**Trypanosoma cruzi Tc00.1047053510859.17 (Nucleolar RNA-binding protein, putative)**

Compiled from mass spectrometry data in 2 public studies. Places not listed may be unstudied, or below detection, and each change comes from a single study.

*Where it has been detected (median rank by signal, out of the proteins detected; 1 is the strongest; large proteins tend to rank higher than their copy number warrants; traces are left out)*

epimastigotes; #250 of 7500 (1 study)
amastigotes; #370 of 4700 (1 study)
cultured cells; #300 of 1900 (1 study)
cultured cells; #310 of 1900 (1 study)
trypomastigotes; #480 of 3400 (1 study)

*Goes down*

Trypanosoma cruzi CL Brener parasites | amastigote vs epimastigote stage | 1.9-fold (n=8)